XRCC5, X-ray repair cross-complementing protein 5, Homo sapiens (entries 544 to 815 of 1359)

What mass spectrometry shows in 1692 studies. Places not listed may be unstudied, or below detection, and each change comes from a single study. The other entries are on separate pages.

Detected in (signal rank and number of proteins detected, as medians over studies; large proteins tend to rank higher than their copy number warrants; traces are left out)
* cartilage chondrocytes	rank 210 of 3100 (1 study)
* OVSAHO cells	rank 270 of 5000 (1 study)
* pelvis bone marrow	rank 290 of 5500 (1 study)
* kidney tubulointerstitium	rank 320 of 6800 (1 study)
* RCC4 cells	rank 310 of 6300 (1 study)
* skull bone marrow	rank 260 of 4300 (1 study)
* HEL cells	rank 290 of 5500 (1 study)
* BJ fibroblasts	rank 200 of 2500 (1 study)
* blood outgrowth endothelial cells	rank 360 of 8300 (1 study)
* AC16 cells (Homo sapiens with Severe acute respiratory syndrome coronavirus 2)	rank 260 of 4400 (1 study)
* SK-BR-3 cells	rank 290 of 5600 (3 studies, 120 to 880)
* iPSC-derived astrocytes	rank 320 of 6800 (4 studies, 180 to 370)
* Huh-7 Lunet cells	rank 200 of 2700 (1 study)
* HaCaT cells	rank 190 of 2300 (10 studies, middle half 160 to 230)
* 3D bone model	rank 230 of 3300 (1 study)
* cultured breast cell line	rank 330 of 6900 (1 study)
* BT-20 cells	rank 310 of 6000 (2 studies, 200 to 420)
* SQ20B cells	rank 220 of 3200 (1 study)
* myoblasts	rank 210 of 2700 (2 studies, 120 to 300)
* ABC-1 cells	rank 230 of 3300 (1 study)
* SiHa cells (Homo sapiens with Human papillomavirus type 16)	rank 250 of 3900 (1 study)
* HPDE cells	rank 200 of 2500 (1 study)
* H292 cells	rank 170 of 1700 (1 study)
* HGEK-16 gingival keratinocytes (Homo sapiens with Aggregatibacter aphrophilus with Aggregatibacter actinomycetemcomitans)	rank 230 of 3300 (1 study)
* coronary artery endothelial cells	rank 250 of 3900 (4 studies, 110 to 340)
* SGBS preadipocytes	rank 210 of 2600 (1 study)
* skin fibroblasts	rank 260 of 3900 (10 studies, middle half 190 to 410)
* giant cell tumor of bone cells	rank 340 of 7000 (1 study)
* intermediate monocytes	rank 260 of 4100 (1 study)
* glioblastoma tumor	rank 230 of 3100 (1 study)
* LX-2 cells	rank 350 of 7300 (2 studies, 310 to 390)
* pelvis	rank 310 of 5400 (1 study)
* hTERT-BJ-5ta fibroblasts	rank 200 of 2300 (1 study)
* A431 cells	rank 330 of 6200 (4 studies, 130 to 370)
* granulosa cells	rank 270 of 4000 (4 studies, 120 to 450)
* nasal mucosa	rank 210 of 2400 (2 studies, 190 to 230)
* keratinocytes	rank 270 of 4100 (6 studies, 82 to 370)
* SCC-25 cells	rank 240 of 3300 (1 study)
* OMM2.5 cells	rank 250 of 3400 (1 study)
* BEAS-2B cells	rank 210 of 2500 (3 studies, 110 to 380)
* diffuse intrinsic pontine glioma cells	rank 220 of 2600 (1 study)
* HCC38 cells	rank 130 of 960 (1 study)
* MSTO-211H spheroids	rank 82 of 360 (1 study)
* MCF10A cells	rank 260 of 3400 (11 studies, middle half 180 to 340)
* glioblastoma	rank 260 of 3400 (8 studies, middle half 160 to 330)
* stem cell-derived islets	rank 300 of 4700 (1 study)
* AMO-1 cells	rank 280 of 3900 (2 studies, 120 to 430)
* urinary bladder	rank 240 of 3100 (2 studies, 210 to 280)
* EA.hy926 cells	rank 390 of 7900 (2 studies, 340 to 440)
* myoblasts (Homo sapiens with Zika virus)	rank 260 of 3300 (1 study)
* HFF-1 cells	rank 310 of 4700 (4 studies, 120 to 370)
* osteosarcoma cells	rank 380 of 7100 (1 study)
* GAMG cells	rank 380 of 7000 (2 studies, 150 to 610)
* Huh7 cells (Homo sapiens with Poliovirus)	rank 190 of 1800 (1 study)
* colorectal tumor	rank 290 of 4000 (5 studies, 130 to 470)
* H460 cells	rank 320 of 4800 (2 studies, 150 to 480)
* HGEK-16 gingival keratinocytes	rank 260 of 3100 (1 study)
* monocyte-derived dendritic cells	rank 220 of 2100 (1 study)
* myospheres	rank 230 of 2500 (1 study)
* intestinal organoid monolayers (Homo sapiens with microbial community)	rank 380 of 6300 (1 study)
* ovary	rank 280 of 3600 (2 studies, 130 to 440)
* WI-38 cells	rank 240 of 2500 (1 study)
* OE33 cells	rank 320 of 4600 (2 studies, 130 to 510)
* tonsil	rank 280 of 3600 (2 studies, 150 to 420)
* OV231 cells	rank 400 of 7200 (1 study)
* HGEK-16 gingival keratinocytes (Homo sapiens with Aggregatibacter actinomycetemcomitans)	rank 280 of 3300 (1 study)
* EBC-1 cells	rank 340 of 5000 (2 studies, 280 to 400)
* ileum	rank 290 of 3500 (1 study)
* upper respiratory tract swabs (Homo sapiens with Severe acute respiratory syndrome coronavirus 2)	rank 170 of 1200 (1 study)
* mesenchymal stem cells	rank 340 of 4800 (4 studies, 79 to 790)
* small airway	rank 250 of 2600 (1 study)
* iPSC-derived neural stem cells (Homo sapiens with Dengue virus)	rank 190 of 1500 (1 study)
* HGEK-16 gingival keratinocytes (Homo sapiens with Aggregatibacter aphrophilus)	rank 280 of 3300 (1 study)
* skeletal muscle organoids	rank 150 of 920 (1 study)
* bronchial epithelial cells (Homo sapiens with Severe acute respiratory syndrome-related coronavirus)	rank 360 of 5400 (1 study)
* frontal lobe	rank 270 of 3000 (1 study)
* HEK293T cells (Homo sapiens with Human immunodeficiency virus 1)	rank 140 of 800 (1 study)
* SK-N-SH cells (Homo sapiens with Severe acute respiratory syndrome coronavirus 2)	rank 340 of 4600 (1 study)
* skin mast cells	rank 270 of 2900 (1 study)
* kidney cortex	rank 280 of 3100 (3 studies, 210 to 440)
* breast tumor	rank 290 of 3200 (9 studies, middle half 250 to 340)
* PC-3 and PC-3M cells	rank 260 of 2600 (1 study)
* pancreas	rank 300 of 3600 (6 studies, 160 to 410)
* MRC-5 cells	rank 300 of 3500 (3 studies, 120 to 560)
* HFF cells infected with parasites (Toxoplasma gondii with Homo sapiens)	rank 320 of 4000 (1 study)
* placental villi (Homo sapiens with Zika virus)	rank 290 of 3200 (1 study)
* endometrium	rank 320 of 4000 (1 study)
* MCF7-TR cells	rank 180 of 1300 (1 study)
* bronchial epithelial cells	rank 310 of 3700 (3 studies, 180 to 470)
* RPMI-8226 cells	rank 360 of 4900 (3 studies, 120 to 580)
* bone marrow	rank 320 of 3800 (2 studies, 300 to 340)
* femoral artery	rank 310 of 3600 (1 study)
* bone marrow mesenchymal stromal cells	rank 360 of 4800 (2 studies, 330 to 390)
* B cells	rank 280 of 2900 (3 studies, 77 to 320)
* adipose tissue mast cells	rank 280 of 3000 (1 study)
* AGS cells	rank 380 of 5300 (3 studies, 260 to 380)
* KGN cells	rank 340 of 4100 (3 studies, 280 to 400)
* bronchial epithelial cells (Homo sapiens with Severe acute respiratory syndrome coronavirus 2)	rank 380 of 5400 (1 study)
* adrenal gland	rank 420 of 6300 (3 studies, 210 to 670)
* lymph node	rank 240 of 2000 (1 study)
* thyroid gland	rank 340 of 4000 (3 studies, 160 to 660)
* iPSC-derived neural stem cells (Homo sapiens with Zika virus)	rank 210 of 1500 (1 study)
* head and neck squamous cell carcinoma tumor	rank 520 of 9200 (1 study)
* CD8+ T cells	rank 260 of 2400 (4 studies, 62 to 460)
* chorionic villi	rank 180 of 1100 (2 studies, 160 to 210)
* iPSC-derived macrophages	rank 370 of 4500 (4 studies, 220 to 820)
* anterior lens capsule	rank 410 of 5500 (1 study)
* HEK293T cells (Homo sapiens with Human immunodeficiency virus 2)	rank 160 of 820 (1 study)
* lung adenocarcinoma cells	rank 410 of 5600 (3 studies, 78 to 620)
* cardiac microtissue	rank 320 of 3300 (1 study)
* monocyte-derived mature dendritic cells	rank 340 of 3900 (1 study)
* PANC-1 and stellate cell co-culture	rank 260 of 2200 (1 study)
* monocytes	rank 300 of 2900 (4 studies, 110 to 600)
* prostate cancer organoids	rank 470 of 7100 (1 study)
* foreskin fibroblasts	rank 310 of 3000 (3 studies, 150 to 570)
* SNU-387 cells	rank 450 of 6300 (2 studies, 380 to 520)
* mature monocyte-derived dendritic cells	rank 350 of 3800 (1 study)
* adrenal medulla	rank 280 of 2400 (1 study)
* meibomian gland carcinoma cells	rank 350 of 3800 (1 study)
* epithelium overlying fibroblastic foci	rank 290 of 2500 (1 study)
* dermal fibroblasts	rank 420 of 5300 (10 studies, middle half 290 to 510)
* HMEC-1 cells	rank 330 of 3300 (1 study)
* mature monocyte-derived dendritic cells (Homo sapiens with human herpesvirus 2)	rank 360 of 3800 (1 study)
* monocyte-derived mature dendritic cells (Homo sapiens with Human alphaherpesvirus 2)	rank 360 of 3900 (1 study)
* MAST109 cells	rank 540 of 8700 (1 study)
* placental villi	rank 330 of 3200 (1 study)
* MDA-MB-415 cells	rank 370 of 4000 (1 study)
* Mast97 cells	rank 540 of 8700 (1 study)
* ReN-derived astrocytes	rank 280 of 2300 (1 study)
* intrahepatic cholangiocarcinoma cell lines	rank 300 of 2700 (1 study)
* placenta	rank 230 of 1600 (3 studies, 120 to 260)
* HFF-1 cells (Homo sapiens with Monkeypox virus)	rank 320 of 3000 (1 study)
* teratoma	rank 350 of 3400 (1 study)
* jejunal enteroids	rank 490 of 6700 (1 study)
* PEO1 cells	rank 480 of 6300 (1 study)
* 3D intestinal model (Homo sapiens with Entamoeba histolytica)	rank 210 of 1200 (1 study)
* colon	rank 400 of 4300 (9 studies, middle half 330 to 520)
* meningioma	rank 240 of 1600 (2 studies, 94 to 390)
* skin	rank 300 of 2400 (14 studies, middle half 260 to 370)
* iPSC-derived neural stem cells	rank 240 of 1500 (1 study)
* articular chondrocytes	rank 390 of 4000 (2 studies, 380 to 400)
* sonicate fluid	rank 320 of 2700 (1 study)
* cerebellum	rank 380 of 3700 (4 studies, 130 to 570)
* synovial fibroblasts	rank 400 of 4100 (2 studies, 350 to 440)
* endothelial cells	rank 320 of 2700 (2 studies, 150 to 490)
* epidermis of skin equivalent	rank 380 of 3700 (1 study)
* blastocyst	rank 470 of 5800 (1 study)
* RMG-1 cells	rank 320 of 2500 (1 study)
* cardiac organoids	rank 450 of 5200 (2 studies, 410 to 500)
* colorectal adenoma	rank 450 of 5200 (2 studies, 210 to 700)
* KCNR cells	rank 590 of 8700 (1 study)
* muscle-tendon tissue	rank 350 of 3000 (1 study)
* iPSC-derived midbrain dopaminergic neurons	rank 520 of 6800 (2 studies, 420 to 630)
* cardiac fibroblasts	rank 360 of 3200 (2 studies, 260 to 470)
* colon goblet cells	rank 530 of 6800 (1 study)
* cultured adipocytes	rank 500 of 6000 (1 study)
* monocyte-derived macrophages	rank 400 of 3900 (10 studies, middle half 280 to 630)
* CuFi-5 cells	rank 390 of 3700 (1 study)
* monocyte-derived mature dendritic cells (Homo sapiens with Human alphaherpesvirus 1)	rank 400 of 3900 (1 study)
* mitral valve	rank 360 of 3000 (1 study)
* epidermis	rank 300 of 2100 (4 studies, 110 to 800)
* breast lobules	rank 200 of 900 (1 study)
* induced hepatocytes	rank 500 of 5900 (1 study)
* oral squamous cell carcinoma	rank 450 of 4600 (1 study)
* neutrophils	rank 360 of 2900 (5 studies, 280 to 1500)
* intestinal organoids	rank 230 of 1200 (2 studies, 220 to 240)
* brown adipocytes	rank 370 of 3100 (1 study)
* gastric tumor tissue immune cells	rank 270 of 1600 (1 study)
* gingival fibroblasts (Homo sapiens with Human alphaherpesvirus 1)	rank 490 of 5200 (1 study)
* lung	rank 380 of 3100 (11 studies, middle half 180 to 550)
* BeWo b30 cells	rank 430 of 4000 (1 study)
* NCM460 cells	rank 250 of 1300 (1 study)
* esophagus	rank 360 of 2800 (6 studies, 150 to 540)
* skin organoid epidermis	rank 580 of 7100 (1 study)
* metastatic tumor	rank 310 of 2100 (1 study)
* lung fibroblasts on scaffold	rank 140 of 390 (1 study)
* glomeruli	rank 430 of 3800 (2 studies, 200 to 670)
* mammary gland	rank 220 of 950 (1 study)
* breast	rank 340 of 2300 (6 studies, 120 to 630)
* myotubes	rank 360 of 2500 (3 studies, 100 to 420)
* vertebra	rank 540 of 5700 (1 study)
* dermis	rank 340 of 2300 (3 studies, 260 to 380)
* aortic smooth muscle cells	rank 520 of 5300 (1 study)
* exocrine pancreas parenchyma	rank 360 of 2500 (1 study)
* H226 cells	rank 410 of 3100 (1 study)
* esophageal epithelium	rank 360 of 2500 (1 study)
* tumor interstitial fluid	rank 270 of 1400 (2 studies, 180 to 360)
* 3D intestinal model	rank 240 of 1100 (1 study)
* HCC1937 cells	rank 480 of 4100 (1 study)
* blood neutrophils	rank 440 of 3500 (10 studies, middle half 300 to 520)
* osteoblasts	rank 630 of 7100 (1 study)
* HFE145 cells	rank 370 of 2400 (1 study)
* neuroepithelial stem cells	rank 430 of 3200 (1 study)
* WM989-A6-G3 cells	rank 130 of 280 (1 study)
* fibroblastic foci	rank 340 of 2000 (2 studies, 340 to 350)
* epidermal keratinocytes	rank 420 of 2900 (3 studies, 120 to 450)
* pancreatic stellate cells	rank 410 of 2800 (2 studies, 92 to 720)
* bile duct	rank 410 of 2800 (2 studies, 370 to 450)
* colon submucosa/wall	rank 430 of 3000 (1 study)
* gingival epithelial cells	rank 260 of 1100 (1 study)
* microglia	rank 670 of 7200 (1 study)
* bone marrow stromal cells	rank 420 of 2800 (2 studies, 200 to 640)
* SiHa cells	rank 300 of 1400 (1 study)
* olfactory bulb	rank 440 of 3000 (2 studies, 300 to 570)
* kidney	rank 440 of 3000 (9 studies, middle half 350 to 640)
* liver spheroids	rank 500 of 3700 (2 studies, 460 to 530)
* thoracic aorta	rank 680 of 6800 (1 study)
* cytotrophoblast progenitor cells	rank 440 of 2900 (1 study)
* glomerulus	rank 350 of 1800 (4 studies, 210 to 690)
* HCA2 fibroblasts	rank 370 of 2000 (1 study)
* hippocampal graft (Homo sapiens with Mus musculus)	rank 720 of 7600 (1 study)
* Purkinje cells	rank 480 of 3400 (1 study)
* dermal interstitial fluid	rank 300 of 1300 (1 study)
* mature monocyte-derived dendritic cells (Homo sapiens with human herpesvirus 1)	rank 510 of 3800 (1 study)
* olfactory neuroepithelial cells	rank 450 of 2900 (1 study)
* gingiva	rank 320 of 1400 (1 study)
* carotid atherosclerotic plaque	rank 460 of 3000 (2 studies, 300 to 630)
* SUIT-2.028 cells	rank 350 of 1700 (1 study)
* menstrual blood-derived mesenchymal stem cells	rank 300 of 1300 (1 study)
* lung airway cells	rank 330 of 1500 (1 study)
* pancreatic tumor stroma	rank 380 of 1900 (1 study)
* ascending colon	rank 410 of 2300 (1 study)
* adipocytes	rank 530 of 3700 (2 studies, 280 to 780)
* skull	rank 560 of 4200 (2 studies, 550 to 580)
* vertebral bone marrow	rank 240 of 760 (1 study)
* jejunal mucosa	rank 700 of 6400 (1 study)
* umbilical artery	rank 200 of 500 (1 study)
* primary hepatocytes	rank 620 of 4900 (3 studies, 310 to 700)
* anus	rank 450 of 2600 (1 study)
* coronary artery smooth muscle cells	rank 530 of 3600 (2 studies, 520 to 550)
* oral squamous cell carcinoma tissue	rank 370 of 1700 (1 study)
* MDA-MB-436 cells	rank 360 of 1600 (1 study)
* amnion	rank 410 of 2100 (1 study)
* lung alveoli	rank 370 of 1700 (1 study)
* jejunal enterocytes	rank 720 of 6200 (1 study)
* neural retina	rank 260 of 810 (1 study)
* premotor cortex	rank 560 of 3700 (1 study)
* left atrium	rank 680 of 5300 (1 study)
* olfactory mucosa	rank 540 of 3300 (1 study)
* gastric tumor tissue	rank 360 of 1500 (1 study)
* temporal cortex	rank 650 of 4800 (2 studies, 580 to 730)
* macrophages	rank 570 of 3600 (2 studies, 510 to 640)
* MD55A3 cells	rank 840 of 7700 (1 study)
* high-grade glioma	rank 570 of 3500 (2 studies, 370 to 760)
* proximal colon	rank 380 of 1600 (1 study)
* MKN45 cells	rank 480 of 2400 (1 study)
* right atrium	rank 720 of 5200 (2 studies, 660 to 790)
* embryo	rank 340 of 1200 (1 study)
* distal colon	rank 400 of 1600 (1 study)
* brain	rank 670 of 4500 (4 studies, 280 to 1100)
* SNU-475 cells	rank 320 of 1000 (1 study)
* hepatocytes	rank 600 of 3500 (7 studies, 520 to 880)
* thyroid	rank 450 of 1900 (3 studies, 340 to 490)
* liver	rank 700 of 4700 (21 studies, middle half 440 to 870)
* mature scar	rank 390 of 1400 (1 study)
* differentiated SH-SY5Y cells	rank 380 of 1300 (1 study)
* gingival crevicular fluid (Homo sapiens with microbial community)	rank 510 of 2500 (1 study)
* amniotic fluid cells	rank 540 of 2700 (1 study)
* infrarenal aorta	rank 500 of 2300 (1 study)
* testicular peritubular cells	rank 530 of 2600 (2 studies, 480 to 580)
* vertebral bone	rank 200 of 360 (1 study)
* leukocytes	rank 320 of 880 (1 study)
* liver microtissues	rank 390 of 1300 (1 study)
* endometrial organoids	rank 350 of 1100 (1 study)
* visceral adipose tissue	rank 510 of 2300 (3 studies, 350 to 570)
* uterosacral ligament	rank 320 of 870 (1 study)
* aortic valve	rank 680 of 3800 (1 study)
* NUGC-4 cells	rank 540 of 2300 (1 study)
* rectal cancer	rank 700 of 4000 (1 study)
* dorsolateral prefrontal cortex	rank 590 of 2800 (1 study)
* endometrial stromal cells	rank 400 of 1300 (1 study)
* terminal ileum	rank 440 of 1500 (1 study)